Xenopus tropicalis psmb3, Proteasome subunit beta

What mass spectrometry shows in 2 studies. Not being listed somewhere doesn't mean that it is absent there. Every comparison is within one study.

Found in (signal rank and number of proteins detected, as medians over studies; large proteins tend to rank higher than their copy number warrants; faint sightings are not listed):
  embryo | no. 400 of 1900 (1 study)
  toe tip | no. 520 of 2300 (1 study)
  toe tip with claw | no. 550 of 2100 (1 study)
  back skin | no. 600 of 2100 (1 study)